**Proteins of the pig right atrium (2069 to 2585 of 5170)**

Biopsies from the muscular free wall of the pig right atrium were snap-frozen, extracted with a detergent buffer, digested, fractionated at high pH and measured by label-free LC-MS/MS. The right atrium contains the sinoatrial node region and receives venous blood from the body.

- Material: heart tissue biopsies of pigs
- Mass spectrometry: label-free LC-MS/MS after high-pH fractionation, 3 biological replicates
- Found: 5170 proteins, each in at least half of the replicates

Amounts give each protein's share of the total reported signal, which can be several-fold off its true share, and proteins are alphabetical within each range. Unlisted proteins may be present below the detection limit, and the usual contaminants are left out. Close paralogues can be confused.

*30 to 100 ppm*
- ARPC5L – actin related protein 2/3 complex, subunit 5-like
- CES1 – Sus scrofa carboxylesterase 1 (CES1), mRNA.
- COLGALT1 – Glycosyltransferase 25 domain containing 1
- ENSSSCG00000005339 – Uncharacterized protein
- ENSSSCG00000006707 – phosphodiesterase 4D interacting protein
- ENSSSCG00000021357 – Uncharacterized protein
- ENSSSCG00000030636 – Uncharacterized protein
- FBLN2 – Uncharacterized protein
- GOLGA3 – Uncharacterized protein
- GORASP2 – golgi reassembly stacking protein 2, 55kDa
- GPCPD1 – glycerophosphocholine phosphodiesterase GDE1 homolog (S. cerevisiae)
- ISG15 – ISG15 ubiquitin-like modifier
- KDELC2 – KDEL (Lys-Asp-Glu-Leu) containing 2
- MRPL2 – mitochondrial ribosomal protein L2
- PALM – paralemmin
- PCYT1A – phosphate cytidylyltransferase 1, choline, alpha
- PHF6 – PHD finger protein 6
- PLOD1 – procollagen-lysine, 2-oxoglutarate 5-dioxygenase 1
- RAB8A – RAB8A, member RAS oncogene family
- RPAP1 – RNA polymerase II associated protein 1
- RPN2 – Sus scrofa ribophorin II (RPN2), mRNA.
- SEC61B – Sec61 beta subunit
- SERPINE2 – Sus scrofa nexin-1 (PN-1), mRNA.
- SMTN – smoothelin
- SPCS3 – signal peptidase complex subunit 3 homolog (S. cerevisiae)
- STARD7 – StAR-related lipid transfer (START) domain containing 7
- TOMM20 – translocase of outer mitochondrial membrane 20 homolog (yeast)
- ZNF207 – zinc finger protein 207
- ZNFX1 – Uncharacterized protein

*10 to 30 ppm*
- ABHD6 – abhydrolase domain containing 6
- ABRAXAS2 – family with sequence similarity 175, member B
- ACAA1 – Uncharacterized protein
- ACAD11 – acyl-CoA dehydrogenase family, member 11
- ACAT2 – acetyl-CoA acetyltransferase 2
- ACBD3 – acyl-CoA binding domain containing 3
- ACE – Sus scrofa angiotensin I converting enzyme (peptidyl-dipeptidase A) 1 (ACE), transcript variant 2, mRNA.
- ACOT4 – acyl-CoA thioesterase 4
- ACSL4 – Sus scrofa acyl-CoA synthetase long-chain family member 4 (ACSL4), mRNA.
- ACTR10 – Actin-related protein 10
- ADGRE5 – CD97 molecule
- ADK – adenosine kinase
- AGFG1 – ArfGAP with FG repeats 1
- AGFG2 – ArfGAP with FG repeats 2
- AGO3 – argonaute RISC catalytic component 1
- AIF1 – Sus scrofa allograft inflammatory factor 1 (AIF1), mRNA.
- AKT2 – Uncharacterized protein
- ALDH1A2 – aldehyde dehydrogenase 1 family, member A2
- ANKFY1 – Uncharacterized protein
- ANO10 – Anoctamin
- ANO6 – anoctamin 6
- AP1G1 – Uncharacterized protein
- AP2A2 – adaptor-related protein complex 2, alpha 2 subunit
- AP3B1 – Uncharacterized protein
- APOC2 – Sus scrofa apolipoprotein C-II (APOC2), mRNA.
- ARFGAP2 – Sus scrofa ADP-ribosylation factor GTPase activating protein 2 (ARFGAP2), mRNA.
- ARFGAP3 – ADP-ribosylation factor GTPase activating protein 3
- ARFIP1 – ADP-ribosylation factor interacting protein 1
- ARG1 – Arginase-1
- ARHGAP35 – Rho GTPase activating protein 35
- ARHGEF1 – Rho guanine nucleotide exchange factor (GEF) 1
- ARHGEF2 – Rho/Rac guanine nucleotide exchange factor (GEF) 2
- ARMT1 – chromosome 6 open reading frame 211
- ASS1 – argininosuccinate synthase 1
- ATL2 – atlastin GTPase 2
- ATL3 – Uncharacterized protein
- ATP1A2 – Sus scrofa ATPase, Na+/K+ transporting, alpha 2 polypeptide (ATP1A2), mRNA.
- ATP1B3 – Uncharacterized protein
- ATP6V1H – ATPase, H+ transporting, lysosomal 50/57kDa, V1 subunit H
- ATXN2L – ataxin 2-like
- BAIAP2 – BAI1-associated protein 2
- BAT5 – abhydrolase domain containing 16A
- BICD2 – Uncharacterized protein
- BIN1 – bridging integrator 1
- C1QC – complement component 1, q subcomponent, C chain
- C2 – complement component 2
- C5H12orf57 – chromosome 12 open reading frame 57
- C6 – complement component 6
- C7H15orf38 – Uncharacterized protein
- C8G – Sus scrofa complement component C8G (LOC100037955), mRNA.
- CARM1 – coactivator-associated arginine methyltransferase 1
- CASP3 – caspase 3, apoptosis-related cysteine peptidase
- CBX1 – chromobox homolog 1
- CCDC142 – Uncharacterized protein
- CCDC6 – coiled-coil domain containing 6
- CCDC88A – coiled-coil domain containing 88A
- CCK – Cholecystokinin
- CCS – Copper chaperone for superoxide dismutase
- CD109 – CD109 molecule
- CD151 – CD151 molecule (Raph blood group)
- CD34 – CD34 molecule
- CDK5 – Sus scrofa cyclin-dependent kinase 5 (LOC733700), mRNA.
- CDK5RAP3 – CDK5 regulatory subunit associated protein 3
- CFD – Complement factor D
- CHMP1A – charged multivesicular body protein 1A
- CHMP5 – charged multivesicular body protein 5
- CHTOP – Sus scrofa chromatin target of PRMT1 (CHTOP), mRNA.
- CIAPIN1 – cytokine induced apoptosis inhibitor 1
- CLASP1 – Uncharacterized protein
- CLASP2 – cytoplasmic linker associated protein 2
- CLCC1 – Uncharacterized protein
- CLSTN1 – Uncharacterized protein
- CNN2 – calponin 2
- CNOT1 – CCR4-NOT transcription complex, subunit 1
- COL3A1 – collagen, type III, alpha 1
- CPOX – coproporphyrinogen oxidase
- CRELD1 – cysteine-rich with EGF-like domains 1
- CSNK1A1 – Casein kinase I isoform alpha
- CSTF2T – cleavage stimulation factor, 3 pre-RNA, subunit 2, 64kDa, tau variant
- CTBP2 – C-terminal binding protein 2
- CTSZ – Sus scrofa cathepsin Z (CTSZ), mRNA.
- CUL3 – Uncharacterized protein
- CUX1 – cut-like homeobox 1
- CYBRD1 – Sus scrofa cytochrome b reductase 1 (CYBRD1), mRNA.
- CYFIP2 – cytoplasmic FMR1 interacting protein 2
- DARS2 – aspartyl-tRNA synthetase 2, mitochondrial
- DCAF8 – Sus scrofa DDB1 and CUL4 associated factor 8 (DCAF8), mRNA.
- DDI2 – DNA-damage inducible 1 homolog 2 (S. cerevisiae)
- DDX42 – DEAD (Asp-Glu-Ala-Asp) box helicase 42
- DERA – deoxyribose-phosphate aldolase (putative)
- DGKZ – diacylglycerol kinase, zeta
- DHFR – Sus scrofa dihydrofolate reductase (DHFR), mRNA.
- DHODH – Uncharacterized protein
- DIAPH1 – diaphanous-related formin 1
- DIS3L2 – DIS3-like exonuclease 2
- DNAJB11 – DnaJ (Hsp40) homolog, subfamily B, member 11
- DNAJC13 – DnaJ (Hsp40) homolog, subfamily C, member 13
- DNAJC3 – DnaJ (Hsp40) homolog, subfamily C, member 3
- DNPH1 – Uncharacterized protein
- DRG1 – developmentally regulated GTP binding protein 1
- DTNA – dystrobrevin, alpha
- DYNLL1 – Sus scrofa dynein, light chain, LC8-type 1 (DYNLL1), mRNA.
- DYNLT1 – Sus scrofa dynein, light chain, Tctex-type 1 (DYNLT1), mRNA.
- ECHDC2 – enoyl CoA hydratase domain containing 2
- EEF2K – eukaryotic elongation factor-2 kinase
- EFHD2 – EF-hand domain family, member D2
- EHHADH – enoyl-CoA, hydratase/3-hydroxyacyl CoA dehydrogenase
- EIF2B2 – eukaryotic translation initiation factor 2B, subunit 2 beta, 39kDa
- EIF3K – eukaryotic translation initiation factor 3, subunit K
- EIF6 – eukaryotic translation initiation factor 6
- EMC1 – ER membrane protein complex subunit 1
- EML1 – echinoderm microtubule associated protein like 1
- ENOPH1 – enolase-phosphatase 1
- ENPP1 – ectonucleotide pyrophosphatase/phosphodiesterase 1
- ENSA – endosulfine alpha
- ENSSSCG00000000097 – translocase of outer mitochondrial membrane 22 homolog (yeast)
- ENSSSCG00000000572 – cytidine monophosphate N-acetylneuraminic acid synthetase
- ENSSSCG00000000710 – Uncharacterized protein
- ENSSSCG00000001010 – Werner helicase interacting protein 1
- ENSSSCG00000001016 – Uncharacterized protein
- ENSSSCG00000002823 – guanine nucleotide binding protein (G protein), alpha activating activity polypeptide O
- ENSSSCG00000002861 – nudix (nucleoside diphosphate linked moiety X)-type motif 19
- ENSSSCG00000002972 – Uncharacterized protein
- ENSSSCG00000003208 – Uncharacterized protein
- ENSSSCG00000004697 – huntingtin interacting protein K
- ENSSSCG00000006558 – ribosomal protein S27
- ENSSSCG00000007459 – CSE1 chromosome segregation 1-like (yeast)
- ENSSSCG00000007826 – Uncharacterized protein
- ENSSSCG00000007944 – Coronin
- ENSSSCG00000008074 – Uncharacterized protein
- ENSSSCG00000008222 – Uncharacterized protein
- ENSSSCG00000008941 – MOB kinase activator 1B
- ENSSSCG00000009176 – late endosomal/lysosomal adaptor, MAPK and MTOR activator 3
- ENSSSCG00000009908 – TP53 regulated inhibitor of apoptosis 1
- ENSSSCG00000010150 – Uncharacterized protein
- ENSSSCG00000010389 – chromosome 10 open reading frame 71
- ENSSSCG00000010401 – Uncharacterized protein
- ENSSSCG00000010850 – enabled homolog (Drosophila)
- ENSSSCG00000010855 – Pyrroline-5-carboxylate reductase
- ENSSSCG00000010953 – iron-sulfur cluster assembly 1
- ENSSSCG00000011062
- ENSSSCG00000011466 – Sus scrofa ADP-ribosylation factor 4 (ARF4), mRNA.
- ENSSSCG00000011842 – Uncharacterized protein
- ENSSSCG00000012206 – Uncharacterized protein
- ENSSSCG00000012796 – methyl CpG binding protein 2
- ENSSSCG00000013364 – Uncharacterized protein
- ENSSSCG00000013470 – mitochondrial ribosomal protein S33
- ENSSSCG00000015262 – Uncharacterized protein
- ENSSSCG00000015530 – torsin A interacting protein 1
- ENSSSCG00000015887 – Integrin beta
- ENSSSCG00000015964 – Uncharacterized protein
- ENSSSCG00000016246
- ENSSSCG00000016795 – Uncharacterized protein
- ENSSSCG00000017523 – pyridoxamine 5-phosphate oxidase
- ENSSSCG00000017796 – Uncharacterized protein
- ENSSSCG00000017816 – Rab interacting lysosomal protein
- ENSSSCG00000020690 – Uncharacterized protein
- ENSSSCG00000020908 – Uncharacterized protein
- ENSSSCG00000021045 – leucine rich repeat containing 47
- ENSSSCG00000021273 – Uncharacterized protein
- ENSSSCG00000021326 – protocadherin gamma subfamily A, 9
- ENSSSCG00000021390
- ENSSSCG00000021412
- ENSSSCG00000021732 – beta-gamma crystallin domain containing 3
- ENSSSCG00000021913 – Uncharacterized protein
- ENSSSCG00000022389 – tubulin polymerization promoting protein
- ENSSSCG00000022408 – Uncharacterized protein
- ENSSSCG00000022600 – Uncharacterized protein
- ENSSSCG00000022880 – Uncharacterized protein
- ENSSSCG00000023223 – zinc finger protein 22
- ENSSSCG00000023363 – Uncharacterized protein
- ENSSSCG00000023818 – mitochondrial ribosomal protein S27
- ENSSSCG00000024292 – Uncharacterized protein
- ENSSSCG00000024683 – Uncharacterized protein
- ENSSSCG00000024953 – mitochondrial ribosomal protein S23
- ENSSSCG00000025065 – Uncharacterized protein
- ENSSSCG00000025173 – Sus scrofa transporter 2, ATP-binding cassette, sub-family B (MDR/TAP) (TAP2), mRNA.
- ENSSSCG00000025202 – Uncharacterized protein
- ENSSSCG00000025241 – leucine zipper and CTNNBIP1 domain containing
- ENSSSCG00000025396 – Yes-associated protein 1
- ENSSSCG00000025596 – PPARGC1 and ESRR induced regulator, muscle 1
- ENSSSCG00000025669 – Uncharacterized protein
- ENSSSCG00000025814 – mitochondrial ribosomal protein L12
- ENSSSCG00000025997 – Uncharacterized protein
- ENSSSCG00000026022
- ENSSSCG00000026064 – LSM5 homolog, U6 small nuclear RNA associated (S. cerevisiae)
- ENSSSCG00000026384
- ENSSSCG00000026393 – mitochondrial ribosomal protein S15
- ENSSSCG00000026521 – Uncharacterized protein
- ENSSSCG00000026771 – AlkB family member 5, RNA demethylase
- ENSSSCG00000028058 – coiled-coil domain containing 69
- ENSSSCG00000028320 – Uncharacterized protein
- ENSSSCG00000028391 – protein phosphatase 1, regulatory subunit 13 like
- ENSSSCG00000028580 – small integral membrane protein 12
- ENSSSCG00000028846
- ENSSSCG00000028936 – Coagulation factor XII
- ENSSSCG00000029045 – N-ethylmaleimide-sensitive factor attachment protein, gamma
- ENSSSCG00000029120 – Uncharacterized protein
- ENSSSCG00000029309
- ENSSSCG00000029322
- ENSSSCG00000029399
- ENSSSCG00000029450 – Histone deacetylase
- ENSSSCG00000029603 – Uncharacterized protein
- ENSSSCG00000030525 – Uncharacterized protein
- ENSSSCG00000030661 – Uncharacterized protein
- ENSSSCG00000030970
- ENSSSCP00000028394 – septin 6
- ENSSSCP00000028931 – septin 5
- EPHX2 – epoxide hydrolase 2, cytoplasmic
- ERAP1 – endoplasmic reticulum aminopeptidase 1
- ERGIC1 – endoplasmic reticulum-golgi intermediate compartment (ERGIC) 1
- ERGIC3 – Uncharacterized protein
- ERMP1 – endoplasmic reticulum metallopeptidase 1
- ESAM – Uncharacterized protein
- EWSR1 – EWS RNA-binding protein 1
- EXOC1 – exocyst complex component 1
- FAF1 – Uncharacterized protein
- FAF2 – Fas associated factor family member 2
- FAM114A2 – family with sequence similarity 114, member A2
- FAM151B – family with sequence similarity 151, member B
- FAM185A – family with sequence similarity 185, member A
- FAM210A – Uncharacterized protein
- FBN2 – Uncharacterized protein
- FCGRT – Sus scrofa Fc fragment of IgG, receptor, transporter, alpha (FCGRT), mRNA.
- FES – FES proto-oncogene, tyrosine kinase
- FKBP15 – Peptidyl-prolyl cis-trans isomerase
- FN3K – fructosamine 3 kinase
- FTH1 – Sus scrofa ferritin, heavy polypeptide 1 (FTH1), mRNA.
- FUNDC1 – FUN14 domain containing 1
- GAPVD1 – GTPase activating protein and VPS9 domains 1
- GBP4 – Uncharacterized protein
- GFPT1 – Sus scrofa glutamine--fructose-6-phosphate transaminase 1 (GFPT1), mRNA.
- GHITM – growth hormone inducible transmembrane protein
- GIT2 – Uncharacterized protein
- GLB1
- GMDS – GDP-mannose 4,6-dehydratase
- GNG2 – guanine nucleotide binding protein (G protein), gamma 2
- GNPDA2 – glucosamine-6-phosphate deaminase 2
- GOLGA2 – Uncharacterized protein
- GOLIM4 – golgi integral membrane protein 4
- GSS – glutathione synthetase
- GSTA4 – glutathione S-transferase alpha 4
- GSTM3 – glutathione S-transferase mu 3 (brain)
- GTPBP1 – GTP binding protein 1
- GUK1
- HBXIP – Uncharacterized protein
- HDGFL2 – Uncharacterized protein
- HEBP1 – Heme-binding protein 1
- HECTD1 – HECT domain containing E3 ubiquitin protein ligase 1
- HGFAC – HGF activator
- HHATL – hedgehog acyltransferase-like
- HMGA1 – Sus scrofa high mobility group AT-hook 1 (HMGA1), transcript variant 1, mRNA.
- HSD17B14 – hydroxysteroid (17-beta) dehydrogenase 14
- HSPH1 – Sus scrofa heat shock 105kDa/110kDa protein 1 (HSPH1), mRNA.
- HTATSF1 – HIV-1 Tat specific factor 1
- IARS – Uncharacterized protein
- IFIT1 – interferon-induced protein with tetratricopeptide repeats 1
- IKBKAP – inhibitor of kappa light polypeptide gene enhancer in B-cells, kinase complex-associated protein
- IKBKB – inhibitor of kappa light polypeptide gene enhancer in B-cells, kinase beta
- ILKAP – Uncharacterized protein
- IPO7 – importin 7
- ISCU
- JPH3 – junctophilin 3
- KCNJ5 – G protein-activated inward rectifier potassium channel 4
- KIF13B – kinesin family member 13B
- KLC4 – kinesin light chain 4
- KPNA6 – Importin subunit alpha
- LAMP1 – lysosomal-associated membrane protein 1
- LANCL2 – LanC lantibiotic synthetase component C-like 2 (bacterial)
- LARS2 – Uncharacterized protein
- LCLAT1 – Sus scrofa lysocardiolipin acyltransferase 1 (LCLAT1), mRNA.
- LCP2 – lymphocyte cytosolic protein 2 (SH2 domain containing leukocyte protein of 76kDa)
- LGALS3 – Sus scrofa lectin, galactoside-binding, soluble, 3 (LGALS3), mRNA.
- LHPP – phospholysine phosphohistidine inorganic pyrophosphate phosphatase
- LIMD1
- LIMS2 – LIM and senescent cell antigen-like domains 2
- Lmp7 – Proteasome subunit beta type
- LRP1 – Uncharacterized protein
- LRRC40 – leucine rich repeat containing 40
- LSM14A – Uncharacterized protein
- LTBP2 – latent transforming growth factor beta binding protein 2
- LYPLA2 – lysophospholipase II
- LYPLAL1 – lysophospholipase-like 1
- LYZ – lysozyme
- LZTFL1 – leucine zipper transcription factor-like 1
- MAGED2
- MAP2K4 – mitogen-activated protein kinase kinase 4
- MAP2K6 – Uncharacterized protein
- MAPKAPK3 – Sus scrofa mitogen-activated protein kinase-activated protein kinase 3 (MAPKAPK3), mRNA.
- MAPRE3 – microtubule-associated protein, RP/EB family, member 3
- MAT2B – methionine adenosyltransferase II, beta
- MGEA5 – meningioma expressed antigen 5 (hyaluronidase)
- MGMT – O-6-methylguanine-DNA methyltransferase
- MICALL1 – MICAL-like 1
- MMAB – methylmalonic aciduria (cobalamin deficiency) cblB type
- MPP1 – membrane protein, palmitoylated 1, 55kDa
- MRC2 – mannose receptor, C type 2
- MRPL1 – mitochondrial ribosomal protein L1
- MRPL10 – mitochondrial ribosomal protein L10
- MRPL13 – mitochondrial ribosomal protein L13
- MRPL16 – mitochondrial ribosomal protein L16
- MRPL24 – mitochondrial ribosomal protein L24
- MRPL28 – mitochondrial ribosomal protein L28
- MRPL3 – mitochondrial ribosomal protein L3
- MRPL4 – mitochondrial ribosomal protein L4
- MRPL40 – mitochondrial ribosomal protein L40
- MRPL46 – mitochondrial ribosomal protein L46
- MRPL47 – mitochondrial ribosomal protein L47
- MRPL49 – mitochondrial ribosomal protein L49
- MRPL9 – mitochondrial ribosomal protein L9
- MRPS11 – mitochondrial ribosomal protein S11
- MRPS18A – Uncharacterized protein
- MRPS6 – mitochondrial ribosomal protein S6
- MRPS9
- MTCH1 – mitochondrial carrier 1
- MTFP1 – mitochondrial fission process 1
- MTFR1L – mitochondrial fission regulator 1-like
- MYCBP
- NCCRP1 – non-specific cytotoxic cell receptor protein 1 homolog (zebrafish)
- NCLN – nicalin
- NDRG1 – N-myc downstream regulated 1
- NDUFAF5 – NADH dehydrogenase (ubiquinone) complex I, assembly factor 5
- NELFB – negative elongation factor complex member B
- NFIB – nuclear factor I/B
- NID1
- NOP56 – Sus scrofa NOP56 ribonucleoprotein homolog (yeast) (NOP56), mRNA.
- NPLOC4 – nuclear protein localization 4 homolog (S. cerevisiae)
- NPTN – neuroplastin
- NT5C2 – 5-nucleotidase, cytosolic II
- NUB1 – negative regulator of ubiquitin-like proteins 1
- NUP155 – nucleoporin 155kDa
- NUP214 – nucleoporin 214kDa
- NUP62 – nucleoporin 62kDa
- NUP93 – nucleoporin 93kDa
- NUP98 – nucleoporin 98kDa
- OPLAH
- OSGEP – O-sialoglycoprotein endopeptidase
- OSTF1 – Sus scrofa osteoclast stimulating factor 1 (OSTF1), mRNA.
- OXA1L – oxidase (cytochrome c) assembly 1-like
- P4HA2 – prolyl 4-hydroxylase, alpha polypeptide II
- PABPN1
- PAICS – phosphoribosylaminoimidazole carboxylase, phosphoribosylaminoimidazole succinocarboxamide synthetase
- PAK4
- PALLD – palladin, cytoskeletal associated protein
- PARS2 – prolyl-tRNA synthetase 2, mitochondrial (putative)
- PBDC1 – polysaccharide biosynthesis domain containing 1
- PCBD1 – pterin-4 alpha-carbinolamine dehydratase/dimerization cofactor of hepatocyte nuclear factor 1 alpha
- PDCD10 – programmed cell death 10
- PDE12 – phosphodiesterase 12
- PDK3 – Uncharacterized protein
- PDS5A – PDS5, regulator of cohesion maintenance, homolog A (S. cerevisiae)
- PFDN4 – Sus scrofa prefoldin subunit 4 (PFDN4), mRNA.
- PHGDH – D-3-phosphoglycerate dehydrogenase
- PHLDB1
- PHYH – phytanoyl-CoA 2-hydroxylase
- PIGY – PIGY upstream reading frame
- PIP4K2A – phosphatidylinositol-5-phosphate 4-kinase, type II, alpha
- PIP4K2B – phosphatidylinositol-5-phosphate 4-kinase, type II, beta
- PITPNM2 – phosphatidylinositol transfer protein, membrane-associated 2
- PKIA – protein kinase (cAMP-dependent, catalytic) inhibitor alpha
- PLCB1 – Uncharacterized protein
- PLCB3 – phospholipase C, beta 3 (phosphatidylinositol-specific)
- PLCL1 – phospholipase C-like 1
- PLEKHO2 – pleckstrin homology domain containing, family O member 2
- PML – promyelocytic leukemia
- PNP – purine nucleoside phosphorylase
- POFUT1 – Sus scrofa protein O-fucosyltransferase 1 (POFUT1), mRNA.
- POLD1 – polymerase (DNA directed), delta 1, catalytic subunit
- POLDIP3 – polymerase (DNA-directed), delta interacting protein 3
- PPFIBP1 – PTPRF interacting protein, binding protein 1 (liprin beta 1)
- PPIP5K2
- PPP1R12C – protein phosphatase 1, regulatory subunit 12C
- PPP1R14C – protein phosphatase 1, regulatory (inhibitor) subunit 14C
- PPP2R5D – Sus scrofa protein phosphatase 2, regulatory subunit B, delta (PPP2R5D), mRNA.
- PPP3CA
- PPP3CB – protein phosphatase 3, catalytic subunit, beta isozyme
- PPP6C – protein phosphatase 6, catalytic subunit
- PPP6R3 – protein phosphatase 6, regulatory subunit 3
- PRAF2 – Sus scrofa PRA1 domain family, member 2 (PRAF2), mRNA.
- PRCP – prolylcarboxypeptidase (angiotensinase C)
- PREB – prolactin regulatory element binding
- PRKAB1 – Sus scrofa protein kinase, AMP-activated, beta 1 non-catalytic subunit (PRKAB1), mRNA.
- PRKAG2 – protein kinase, AMP-activated, gamma 2 non-catalytic subunit
- PRKDC
- PROCR – protein C receptor, endothelial
- PRPF40A – PRP40 pre-mRNA processing factor 40 homolog A (S. cerevisiae)
- PRPF4B – pre-mRNA processing factor 4B
- PRPF6 – pre-mRNA processing factor 6
- PRPSAP1 – phosphoribosyl pyrophosphate synthetase-associated protein 1
- PSAT1 – phosphoserine aminotransferase 1
- PTPRC – protein tyrosine phosphatase, receptor type, C
- RAB3GAP2 – RAB3 GTPase activating protein subunit 2 (non-catalytic)
- RAB5A – RAB5A, member RAS oncogene family
- RAB5C – RAB5C, member RAS oncogene family
- RABGGTA – Geranylgeranyl transferase type-2 subunit alpha
- RAD50 – RAD50 homolog (S. cerevisiae)
- RAP1GDS1 – RAP1, GTP-GDP dissociation stimulator 1
- RB1CC1 – RB1-inducible coiled-coil 1
- RBFOX2 – RNA binding protein, fox-1 homolog (C. elegans) 2
- RELA – Sus scrofa v-rel reticuloendotheliosis viral oncogene homolog A (avian) (RELA), mRNA.
- RHOT1 – ras homolog family member T1
- RILPL1 – Rab interacting lysosomal protein-like 1
- RNF213 – ring finger protein 213
- ROMO1 – reactive oxygen species modulator 1
- RPL26L1 – ribosomal protein L26-like 1
- RPRD2 – regulation of nuclear pre-mRNA domain containing 2
- RPS6KA3 – ribosomal protein S6 kinase, 90kDa, polypeptide 3
- RUVBL1 – Uncharacterized protein
- S100A6 – S100 calcium binding protein A6
- SACM1L – Uncharacterized protein
- SAFB2 – scaffold attachment factor B2
- SAR1B – Sus scrofa SAR1 homolog B (S. cerevisiae) (SAR1B), mRNA.
- SCAMP3 – secretory carrier membrane protein 3
- SCLY – selenocysteine lyase
- SCN5A – sodium channel, voltage-gated, type V, alpha subunit
- SCPEP1 – serine carboxypeptidase 1
- SEC13 – SEC13 homolog (S. cerevisiae)
- SEC23IP
- SEC24D – Uncharacterized protein
- SELENOO – Sus scrofa selenoprotein O (SELO), mRNA.
- SETD3 – SET domain containing 3
- SGPL1 – sphingosine-1-phosphate lyase 1
- SIRT2 – sirtuin 2
- SLC16A1 – Sus scrofa solute carrier family 16, member 1 (monocarboxylic acid transporter 1) (SLC16A1), mRNA.
- SLC20A2 – solute carrier family 20 (phosphate transporter), member 2
- SLC25A46 – Solute carrier family 25, member 46
- SLC4A1AP – solute carrier family 4 (anion exchanger), member 1, adaptor protein
- SLIT3 – slit homolog 3 (Drosophila)
- SMARCA2 – SWI/SNF related, matrix associated, actin dependent regulator of chromatin, subfamily a, member 2
- SNAP23 – synaptosomal-associated protein, 23kDa
- SNAP29 – synaptosomal-associated protein, 29kDa
- SNF8 – SNF8, ESCRT-II complex subunit
- SNRNP40 – small nuclear ribonucleoprotein 40kDa (U5)
- SNRPF – small nuclear ribonucleoprotein polypeptide F
- SPAG7 – sperm associated antigen 7
- SPARC – SPARC precursor
- SPON1 – spondin 1, extracellular matrix protein
- SPTA1 – spectrin, alpha, erythrocytic 1
- SRC – SRC proto-oncogene, non-receptor tyrosine kinase
- SRP72 – signal recognition particle 72kDa
- SRPRA – Signal recognition particle receptor subunit alpha
- SRSF6 – Sus scrofa serine/arginine-rich splicing factor 6 (SRSF6), mRNA.
- STAM – Uncharacterized protein
- STK26
- STRN4 – striatin, calmodulin binding protein 4
- STXBP1 – syntaxin binding protein 1
- SULF2 – Uncharacterized protein
- SUN1 – Uncharacterized protein
- TANGO2 – transport and golgi organization 2 homolog (Drosophila)
- TATDN1 – TatD DNase domain containing 1
- TBCB – Sus scrofa tubulin folding cofactor B (TBCB), mRNA.
- TBL1XR1 – transducin (beta)-like 1 X-linked receptor 1
- TCOF1 – Treacher Collins-Franceschetti syndrome 1
- TECRL – trans-2,3-enoyl-CoA reductase-like
- TFAM – Sus scrofa transcription factor A, mitochondrial (TFAM), nuclear gene encoding mitochondrial protein, mRNA.
- TIAL1
- TMED4 – transmembrane emp24 protein transport domain containing 4
- TMEM109 – transmembrane protein 109
- TMEM126A – transmembrane protein 126A
- TMEM143 – transmembrane protein 143
- TMEM177 – transmembrane protein 177
- TMEM70 – transmembrane protein 70
- TMX3 – thioredoxin-related transmembrane protein 3
- TMX4 – thioredoxin-related transmembrane protein 4
- TNS2
- TP53RK – TP53 regulating kinase
- TPD52 – tumor protein D52
- TRA2B – transformer 2 beta homolog (Drosophila)
- TRAPPC6B – trafficking protein particle complex 6B
- TTC38 – tetratricopeptide repeat domain 38
- TUBA8
- UBA5 – ubiquitin-like modifier activating enzyme 5
- UBE2I – ubiquitin-conjugating enzyme E2I
- UBXN4 – UBX domain protein 4
- UBXN6 – UBX domain protein 6
- UCHL5 – Sus scrofa ubiquitin carboxyl-terminal hydrolase L5 (UCHL5), mRNA.
- UQCC2 – ubiquinol-cytochrome c reductase complex assembly factor 2
- UROD – uroporphyrinogen decarboxylase
- USP24 – ubiquitin specific peptidase 24
- USP39 – Uncharacterized protein
- USP47 – Uncharacterized protein
- VTA1 – vesicle (multivesicular body) trafficking 1
- VWF – von Willebrand factor
- WARS2 – Uncharacterized protein
- WDR5 – WD repeat domain 5
- YME1L1 – YME1-like 1 ATPase
- ZBP1 – Sus scrofa Z-DNA binding protein 1 (ZBP1), mRNA.
- ZC3H15 – zinc finger CCCH-type containing 15